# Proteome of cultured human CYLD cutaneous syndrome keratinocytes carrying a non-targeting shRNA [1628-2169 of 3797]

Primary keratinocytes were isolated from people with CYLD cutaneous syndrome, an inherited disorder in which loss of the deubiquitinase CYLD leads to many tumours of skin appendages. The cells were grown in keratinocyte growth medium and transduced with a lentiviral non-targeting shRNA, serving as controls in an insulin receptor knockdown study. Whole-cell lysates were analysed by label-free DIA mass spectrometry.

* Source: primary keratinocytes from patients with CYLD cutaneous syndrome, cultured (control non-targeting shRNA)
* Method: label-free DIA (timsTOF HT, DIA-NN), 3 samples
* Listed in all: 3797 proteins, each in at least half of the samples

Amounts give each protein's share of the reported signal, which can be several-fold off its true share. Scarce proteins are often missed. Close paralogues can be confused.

NXN: 62 ppm; PAPSS1: 62 ppm; PHLDB2: 62 ppm; GIGYF2: 62 ppm; FEN1: 62 ppm; CISD1: 62 ppm; SSH3: 61 ppm; SRP68: 61 ppm; AGFG1: 61 ppm; PSMB8: 61 ppm; PUF60: 61 ppm; SEC63: 61 ppm; PPIF: 61 ppm; ASCC3: 61 ppm; JPH2: 61 ppm; PITPNA: 61 ppm; TPP2: 61 ppm; EXOC1: 61 ppm; NUP93: 61 ppm; STIM1: 61 ppm; LMF2: 61 ppm; NSA2: 61 ppm; PTCD3: 61 ppm; SSR1: 61 ppm; NELFE: 61 ppm; MCM2: 61 ppm; MTHFD1L: 61 ppm; ABHD14B: 61 ppm.
STX7: 61 ppm; SRPRA: 61 ppm; DTYMK: 61 ppm; NPM3: 61 ppm; MRPS11: 61 ppm; TBC1D23: 60 ppm; DNAJC9: 60 ppm; ACAA1: 60 ppm; WASF2: 60 ppm; GTF2F2: 60 ppm; ATP6V0D1: 60 ppm; PSME3: 60 ppm; SH3BGRL: 60 ppm; PARP4: 60 ppm; NSUN2: 60 ppm; ZC3H15: 60 ppm; CTBP1: 60 ppm; LRRFIP2: 60 ppm; RANBP2: 60 ppm; PPM1A: 60 ppm; ME1: 60 ppm; GSTM2: 60 ppm; DLG5: 59 ppm; UBE2I: 59 ppm; SEC23IP: 59 ppm; CLPTM1: 59 ppm; EPB41L2: 59 ppm; ANKFY1: 59 ppm.
WDR18: 59 ppm; TUSC3: 59 ppm; RPF2: 59 ppm; ERAP1: 59 ppm; RBM26: 59 ppm; ASCC2: 59 ppm; SEC23B: 59 ppm; SCRIB: 59 ppm; GLO1: 59 ppm; LSM12: 59 ppm; PDE5A: 59 ppm; LYPLA1: 59 ppm; PLAA: 58 ppm; MRTFB: 58 ppm; SMC1A: 58 ppm; RPS6KA3: 58 ppm; KIAA1217: 58 ppm; SCRN1: 58 ppm; KYAT3: 58 ppm; ALDOC: 58 ppm; CARS2: 58 ppm; MRPS21: 58 ppm; EHBP1: 58 ppm; CBFB: 58 ppm; DCTN6: 58 ppm; PREB: 58 ppm; GNG12: 58 ppm; DHX36: 58 ppm.
THUMPD1: 58 ppm; NUDT9: 58 ppm; SPAG9: 58 ppm; DIS3L2: 57 ppm; GSDMD: 57 ppm; MRPS5: 57 ppm; LGALS3: 57 ppm; FNDC3B: 57 ppm; MRPL15: 57 ppm; TBL2: 57 ppm; SLC25A22: 57 ppm; RUFY1: 57 ppm; MVK: 57 ppm; GNAQ: 57 ppm; CSK: 57 ppm; ARHGEF1: 57 ppm; TBCC: 57 ppm; CHCHD6: 57 ppm; NUP54: 57 ppm; ATP2B1: 57 ppm; NDUFS2: 57 ppm; PACSIN3: 57 ppm; DPM1: 57 ppm; ELOC: 57 ppm; ARHGEF2: 57 ppm; VPS36: 57 ppm; EDIL3: 57 ppm; LAMTOR1: 56 ppm.
BOLA2: 56 ppm; PTPRK: 56 ppm; MRPS27: 56 ppm; DAZAP1: 56 ppm; FKBP5: 56 ppm; LGMN: 56 ppm; NAGK: 56 ppm; FAM83H: 56 ppm; TNS3: 56 ppm; MCM3: 56 ppm; CFL2: 56 ppm; CHMP2B: 56 ppm; NME1: 56 ppm; PLEKHF1: 56 ppm; EIF3J: 56 ppm; ZNF207: 55 ppm; POLR2C: 55 ppm; SRP9: 55 ppm; NFIB: 55 ppm; FAHD1: 55 ppm; SART1: 55 ppm; LETM1: 55 ppm; REXO2: 55 ppm; ACACA: 55 ppm; SCFD1: 55 ppm; UFL1: 55 ppm; FNBP1L: 55 ppm; EXOC3: 55 ppm.
PPME1: 55 ppm; TTLL12: 55 ppm; SCD5: 55 ppm; RTN3: 55 ppm; METAP2: 55 ppm; NUP107: 55 ppm; VPS35L: 55 ppm; TMED2: 55 ppm; LRBA: 55 ppm; TM9SF3: 54 ppm; DNAJC5: 54 ppm; EIF2A: 54 ppm; TMX2: 54 ppm; SERPINB1: 54 ppm; PCNP: 54 ppm; SELENOH: 54 ppm; THOP1: 54 ppm; CC2D1B: 54 ppm; CYB5B: 54 ppm; RRP9: 54 ppm; DNAJC7: 54 ppm; POLR1C: 54 ppm; ADSL: 54 ppm; KRT19: 54 ppm, seen in 2 of 3; TXNDC12: 54 ppm; KMO: 54 ppm; NSUN4: 54 ppm; GYS1: 54 ppm.
PITHD1: 54 ppm; LSM8: 54 ppm; GLB1: 54 ppm; UFD1: 54 ppm; HEXA: 53 ppm; CFAP20: 53 ppm; AP3M1: 53 ppm; CD151: 53 ppm; PMPCB: 53 ppm; HCFC1: 53 ppm; MTA2: 53 ppm; MTA1: 53 ppm; EIF3H: 53 ppm; IGSF3: 53 ppm; FAP: 53 ppm; UBR4: 53 ppm; STX5: 53 ppm; SMTN: 53 ppm; CUL5: 53 ppm; SNRPA1: 53 ppm; STK24: 53 ppm; GLIPR2: 53 ppm; CDK5RAP3: 53 ppm; MRPS28: 53 ppm; TSNAX: 53 ppm; CTSA: 53 ppm; SLC12A4: 53 ppm; PLIN4: 53 ppm.
NDRG3: 52 ppm; MTAP: 52 ppm; FBXO2: 52 ppm; VTI1A: 52 ppm; MINK1: 52 ppm; PSMB9: 52 ppm; PHF5A: 52 ppm; COPS8: 52 ppm; ALG1: 52 ppm; ASL: 52 ppm; RIC8A: 52 ppm; IRS2: 52 ppm; BAG3: 52 ppm; GCDH: 52 ppm; PGP: 52 ppm; RAB3GAP1: 52 ppm; RHEB: 52 ppm; ETFDH: 52 ppm; RAP1GDS1: 52 ppm; CLCC1: 52 ppm; SEC24D: 52 ppm; CUL2: 52 ppm; MAN2B1: 52 ppm; ARFIP1: 52 ppm; EIF3M: 52 ppm; WDR77: 52 ppm; WDR5: 52 ppm; MRPS31: 52 ppm.
DDRGK1: 52 ppm; RUNX1: 52 ppm; ATP2C1: 51 ppm; OGA: 51 ppm; ERC1: 51 ppm; NAP1L1: 51 ppm; FAM162A: 51 ppm; SPINT2: 51 ppm; CORO1A: 51 ppm; FAM83F: 51 ppm; FAM98B: 51 ppm; PKP2: 51 ppm; DNAJC11: 51 ppm; NCEH1: 51 ppm; TMA7: 51 ppm; DUSP14: 51 ppm; ECI1: 51 ppm; FKBP10: 51 ppm; PANK4: 51 ppm; PRPS1: 51 ppm; CSTF3: 51 ppm; GLOD4: 51 ppm; USP39: 51 ppm; TM9SF2: 51 ppm; FBXL18: 51 ppm; MRPS15: 51 ppm; SHTN1: 51 ppm; OPA1: 51 ppm.
KPRP: 51 ppm, seen in 2 of 3; NUP153: 51 ppm; RAB32: 51 ppm; SMARCA4: 50 ppm; KRT80: 50 ppm; HAT1: 50 ppm; EMC1: 50 ppm; MAP4K5: 50 ppm; CDC5L: 50 ppm; WDR70: 50 ppm; SRP72: 50 ppm; MRPL16: 50 ppm; DCAKD: 50 ppm; SETD3: 50 ppm; PUM3: 50 ppm; SNAP23: 50 ppm; SUPT5H: 50 ppm; MMS19: 50 ppm; DNPEP: 50 ppm; UBE2D3: 50 ppm; NUP50: 50 ppm; TGFB2: 50 ppm; EXOSC6: 50 ppm; SCAMP3: 50 ppm; MRPL37: 50 ppm; PRPSAP2: 50 ppm; PGLS: 50 ppm; PIGT: 50 ppm.
PLXNB2: 49 ppm; DDAH1: 49 ppm; AMPD2: 49 ppm; ALDH2: 49 ppm; DERL1: 49 ppm; EEFSEC: 49 ppm; PSPC1: 49 ppm; CYP27A1: 49 ppm; MCTS1: 49 ppm; RTCA: 49 ppm; CLUH: 49 ppm; COPS5: 49 ppm; CERS6: 49 ppm; MRPS30: 49 ppm; SEC24B: 49 ppm; ACP2: 49 ppm; RRS1: 49 ppm; PAXX: 49 ppm; ARMT1: 49 ppm; TIPRL: 49 ppm; MRE11: 49 ppm; CEMIP2: 49 ppm; NDUFB9: 49 ppm; SLC25A12: 49 ppm; EMC4: 49 ppm; CDIPT: 48 ppm; SCYL1: 48 ppm; CELF1: 48 ppm.
TMCO1: 48 ppm; MOV10: 48 ppm; NLRP2: 48 ppm; MTMR9: 48 ppm; NDUFS4: 48 ppm; RRM1: 48 ppm; RBM12: 48 ppm; IKBIP: 48 ppm; PRPF4: 48 ppm; YARS2: 48 ppm; WNK1: 48 ppm; KRR1: 48 ppm; HERC4: 48 ppm; NEK9: 48 ppm; DNAJC10: 48 ppm; RPS6KA2: 48 ppm; HTATIP2: 48 ppm; PI4K2A: 48 ppm; MAGED2: 48 ppm; NOLC1: 48 ppm; NEMF: 48 ppm; S100A9: 48 ppm; TRIOBP: 48 ppm; FAM83B: 48 ppm; GOLGA4: 47 ppm; LBR: 47 ppm; HPRT1: 47 ppm; EBNA1BP2: 47 ppm.
DENR: 47 ppm; MCM4: 47 ppm; USP9X: 47 ppm; NHSL3: 47 ppm; MRPL43: 47 ppm; DRG2: 47 ppm; C4A/C4B: 47 ppm; HAGH: 47 ppm; CISD2: 47 ppm; SLAIN2: 47 ppm; NOL10: 47 ppm; NAA10: 47 ppm; RRAD: 47 ppm; TMTC3: 47 ppm; STRN: 47 ppm; SYNM: 47 ppm; GMPS: 47 ppm; KPNA2: 46 ppm; BYSL: 46 ppm; POLR2B: 46 ppm; ANK3: 46 ppm; STX12: 46 ppm; TIMM50: 46 ppm; ADPRS: 46 ppm; NDUFS6: 46 ppm; NRDC: 46 ppm; IGF2BP2: 46 ppm; LRRC40: 46 ppm.
FADS2: 46 ppm; HS1BP3: 46 ppm; CCDC86: 46 ppm; ZRANB2: 46 ppm; CTSC: 46 ppm; WFS1: 46 ppm; DHRS1: 46 ppm; PPP1R2: 46 ppm; ERG28: 46 ppm; BCAP29: 46 ppm; ATXN2: 46 ppm; PRPF31: 46 ppm; CPSF3: 46 ppm; FAM98A: 46 ppm; VPS13C: 46 ppm; UMPS: 45 ppm; STRN3: 45 ppm; NOC3L: 45 ppm; RTKN: 45 ppm; FN3KRP: 45 ppm; DDX46: 45 ppm; PNN: 45 ppm; TMEM63B: 45 ppm; STAMBP: 45 ppm; NRBP1: 45 ppm; PPP2R5D: 45 ppm; APOE: 45 ppm; SKIC3: 45 ppm.
VAC14: 45 ppm; PTPN14: 45 ppm; SLC27A2: 45 ppm; SDF2: 45 ppm; CMAS: 45 ppm; MRPS25: 45 ppm; BCAT2: 45 ppm; PPIG: 44 ppm; VPS11: 44 ppm; TGFB1I1: 44 ppm; PAMR1: 44 ppm; C4BPA: 44 ppm; CKMT1A: 44 ppm; GGH: 44 ppm; MICALL2: 44 ppm; CDV3: 44 ppm; FKBP2: 44 ppm; RBM25: 44 ppm; NUDT21: 44 ppm; TRIM47: 44 ppm; COPG2: 44 ppm; ILKAP: 44 ppm; PSME4: 44 ppm; SMS: 44 ppm; TRIO: 44 ppm; PRRC2A: 44 ppm; SMU1: 44 ppm; PLEKHA5: 44 ppm.
HOOK3: 44 ppm; EI24: 44 ppm; PHKB: 44 ppm; MAP1LC3B2/MAP1LC3B: 44 ppm; POLR2A: 44 ppm; MFN2: 44 ppm; NUP133: 44 ppm; YES1: 44 ppm; SGPL1: 44 ppm; EIF2AK2: 44 ppm; ANO6: 44 ppm; STAU1: 43 ppm; PYM1: 43 ppm; TMEM41B: 43 ppm; ADAM9: 43 ppm; RBM28: 43 ppm; IDH3G: 43 ppm; ATAD1: 43 ppm; STAT6: 43 ppm; KLC3: 43 ppm; STK38L: 43 ppm; MRPL51: 43 ppm; GABARAPL1: 43 ppm; NLN: 43 ppm; TMEM263: 43 ppm; DCTN4: 43 ppm; MARK2: 43 ppm; WDR3: 43 ppm.
SRSF9: 43 ppm; SKIC8: 43 ppm; PCCB: 43 ppm; GYG1: 43 ppm; CARM1: 43 ppm; FHL3: 43 ppm; CCS: 43 ppm; STK26: 43 ppm; TCEAL5/TCEAL3: 43 ppm, seen in 2 of 3; MRC2: 43 ppm; SKIC2: 43 ppm; STXBP3: 43 ppm; IDE: 43 ppm; PPIC: 42 ppm; HIBADH: 42 ppm; TBCE: 42 ppm; NCK2: 42 ppm; MMGT1: 42 ppm; PRCP: 42 ppm; EMG1: 42 ppm; AKR1C2: 42 ppm; TRIM22: 42 ppm; EPB41L1: 42 ppm; SGSH: 42 ppm; HDHD5: 42 ppm; TBRG4: 42 ppm; VBP1: 42 ppm; SH3GLB2: 42 ppm.
COPS6: 42 ppm; P4HA1: 42 ppm; FYTTD1: 42 ppm; TP53BP2: 42 ppm; SNRPB2: 42 ppm; TMBIM1: 42 ppm; NAE1: 42 ppm; TCOF1: 42 ppm; ARHGAP5: 42 ppm; CHID1: 42 ppm; RAE1: 42 ppm; PCCA: 42 ppm; CHMP3: 42 ppm; CCDC8: 42 ppm; LARS2: 42 ppm; MRPL11: 42 ppm; NUP188: 42 ppm; CASP6: 42 ppm; PELP1: 42 ppm; RAI14: 42 ppm; CDC73: 42 ppm; ARHGEF5: 42 ppm; NT5C3A: 42 ppm; DTD1: 42 ppm; VPS18: 41 ppm; SERF2: 41 ppm; EXPH5: 41 ppm; PTPN23: 41 ppm.
ACTL6A: 41 ppm; ATG3: 41 ppm; SPECC1L: 41 ppm; PFAS: 41 ppm; PNPO: 41 ppm; PAFAH1B3: 41 ppm; MET: 41 ppm; CLPB: 41 ppm; LNPK: 41 ppm; CNOT1: 41 ppm; TMEM245: 41 ppm; VPS45: 41 ppm; PTPN6: 41 ppm; MRPS34: 41 ppm; ASCC1: 41 ppm; SAP18: 41 ppm; RAB3GAP2: 41 ppm; PDLIM2: 41 ppm; CDK11B/CDK11A: 41 ppm; ARL3: 41 ppm; STRN4: 41 ppm; DAPK1: 41 ppm; NIPSNAP3A: 41 ppm; TRIM21: 41 ppm; OXA1L: 41 ppm; PLXNA1: 41 ppm; BMS1: 41 ppm; SPNS1: 41 ppm.
ENOPH1: 41 ppm; PPP1CC: 41 ppm; WDR11: 40 ppm; CLASP1: 40 ppm; ITPRID2: 40 ppm; GOLGA2: 40 ppm; NAT10: 40 ppm; MRPL39: 40 ppm; ABCC1: 40 ppm; SNTB2: 40 ppm.